Title: Phosphatidylinositol 4-kinase alpha (Pi4ka) in Rattus norvegicus

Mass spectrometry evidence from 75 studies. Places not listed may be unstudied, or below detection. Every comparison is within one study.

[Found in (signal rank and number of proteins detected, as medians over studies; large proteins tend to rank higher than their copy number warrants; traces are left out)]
• lateral septum | no. 170 of 3800 (1 study)
• nucleus accumbens | no. 490 of 5900 (2 studies, 410 to 580)
• medial prefrontal cortex | no. 540 of 4500 (1 study)
• medial amygdala | no. 560 of 4500 (1 study)
• neocortex | no. 540 of 3300 (1 study)
• cerebellum molecular layer | no. 690 of 5100 (1 study)
• neurointermediate lobe of pituitary | no. 840 of 7400 (2 studies, 490 to 1200)
• biotube graft | no. 440 of 1600 (1 study)
• frontal cortex | no. 900 of 5800 (2 studies, 240 to 1600)
• hippocampus | no. 790 of 4200 (10 studies, middle half 470 to 1200)
• cerebellar white matter | no. 1000 of 4900 (1 study)
• spinal cord | no. 1200 of 5500 (4 studies, 330 to 1800)
• cerebral cortex | no. 1000 of 3900 (1 study)
• glomerulus | no. 1300 of 6200 (1 study)
• brain | no. 950 of 3300 (7 studies, 610 to 2100)
• prostate | no. 1100 of 3900 (1 study)
• cardiomyocyte-neuron co-culture | no. 960 of 2500 (1 study)
• skeletal muscle | no. 980 of 2600 (2 studies, 690 to 1300)
• Sertoli cells | no. 1300 of 4400 (1 study)
• INS-1 832/13 cells | no. 1200 of 3200 (1 study)
• NR8383 cells | no. 1600 of 6000 (1 study)
• kidney | no. 1800 of 6200 (4 studies, 920 to 3300)
• spleen | no. 1200 of 2600 (1 study)
• cardiomyocytes | no. 1800 of 5500 (1 study)
• left atrium | no. 1900 of 5600 (1 study)
• right atrium | no. 2100 of 5700 (1 study)
• liver | no. 1600 of 3600 (8 studies, middle half 1200 to 2100)
• left ventricle | no. 2100 of 5400 (1 study)
• PC12 cells | no. 1200 of 1900 (1 study)
• spermatocytes | no. 1900 of 4300 (1 study)
• heart left ventricle | no. 1800 of 3400 (3 studies, 1500 to 2300)
• spermatids | no. 2000 of 4200 (1 study)
• testis | no. 1800 of 3000 (4 studies, 1200 to 3600)
• right ventricle | no. 2400 of 5300 (1 study)
• RCS cells | no. 2000 of 3400 (1 study)
• submandibular gland | no. 2300 of 4700 (1 study)
• kidney tubules | no. 2700 of 5900 (1 study)
• primitive heart tube | no. 2900 of 7100 (1 study)
• R28 cells | no. 2300 of 4200 (1 study)
• heart | no. 2400 of 4600 (5 studies, 940 to 3000)
• trigeminal ganglion | no. 2500 of 4800 (1 study)
• INS-1E cells | no. 3700 of 10000 (1 study)
• atrial cardiomyocytes | no. 2400 of 4400 (1 study)
• lung | no. 2800 of 5100 (3 studies, 1000 to 3300)
• bone marrow mesenchymal stromal cells | no. 3400 of 7300 (1 study)
• cortical neurons | no. 2700 of 4700 (1 study)
• heart primordium | no. 3600 of 7200 (1 study)
• cultured neuronal cells | no. 3600 of 6300 (1 study)

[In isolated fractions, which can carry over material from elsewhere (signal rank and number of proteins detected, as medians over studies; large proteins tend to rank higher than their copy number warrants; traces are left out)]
• frontal cortex, synaptosomes | no. 210 of 6700 (1 study)
• prefrontal cortex, synaptosomes | no. 160 of 1800 (1 study)
• cultured neurons, membranes | no. 230 of 2300 (1 study)
• hippocampus, synaptoneurosomes | no. 540 of 3800 (1 study)
• striatum, membranes | no. 620 of 2400 (1 study)
• hippocampus, synaptosomes | no. 540 of 1800 (1 study)
• INS-1E cells, nucleus | no. 1500 of 9300 (1 study)
• L6 myoblasts, membranes | no. 1500 of 6200 (1 study)
• INS-1E cells, membranes | no. 2600 of 9300 (1 study)

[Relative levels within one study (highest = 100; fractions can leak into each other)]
• brain 100, skeletal muscle 67, heart 38, lung 32, down to kidney 21
• skeletal muscle 100, kidney 11, lung 11, testis 11
• fractions of INS-1E cells: nucleus 100, membranes 34, whole 22, cytoplasm 9

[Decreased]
• angiotumoroids of primary rat breast tumor cells co-cultured with adipose-derived microvascular fragments in low-attachment culture vs spheroids of rat adipose-derived microvascular fragments grown in low-attachment culture | angiotumoroid (tumor cells plus microvascular fragments) vs microvascular fragment spheroid | 1.6x (n=4)
• ventricular heart tissue of 3-week-old rats | Rbm20 knockout vs wild type | 2.2x (n=8)
• rat PC12 cells (total cell lysate) | ATG5 knockout vs wild type | 6.3x (n=3)

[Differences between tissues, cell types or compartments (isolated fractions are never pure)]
• Rattus norvegicus brain | synaptic vesicle fraction vs synaptosome fraction | 6x lower (n=3)
• Rattus norvegicus | brain vs liver | quantified only in brain (n=3)
• Rattus norvegicus INS-1E cells | cytoplasm vs total lysate | 3.1x lower (n=3)
• Rattus norvegicus INS-1E cells | nucleus vs total lysate | 4.3x higher (n=3)
• Rattus norvegicus | tubules vs glomeruli, after ex vivo perifusion | 3.8x lower (n=3)
• Rattus norvegicus | liver vs brain | 4.9x lower (n=8, technical repeats)
• Rattus norvegicus | leg muscle vs kidney | 9.5x higher (n=4)

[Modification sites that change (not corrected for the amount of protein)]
• S1430 phosphorylation (O08662): kidney of Wistar rats | cyclosporine A (3 days) vs saline vehicle | 2.8x higher (n=4)
• S1430 phosphorylation (O08662): kidney of Wistar rats | cyclosporine A (3 weeks) vs saline vehicle | 2.9x higher (n=4)
• S1430 phosphorylation (O08662): differentiated rat L6 myotubes | thapsigargin vs untreated | 1.6x lower (n=4)
• S1430 phosphorylation (O08662): differentiated rat L6 myotubes | hyperosmotic stress vs untreated | 4.9x lower (n=3)
• S250 phosphorylation (O08662): kidney of Wistar rats | cyclosporine A (3 days) vs saline vehicle | 2.8x higher (n=4)
• S250 phosphorylation (O08662): kidney of Wistar rats | cyclosporine A (3 weeks) vs saline vehicle | 3.3x higher (n=4)
• S250 phosphorylation (O08662): kidney of Wistar rats | tacrolimus vs DMSO/PEG vehicle | 1.5x higher (n=5)
• S254 phosphorylation (O08662): differentiated rat L6 myotubes | hyperosmotic stress vs untreated | 3.4x lower (n=3)
• S256 phosphorylation (O08662): differentiated rat L6 myotubes | aripiprazole vs untreated | quantified only in aripiprazole (n=4)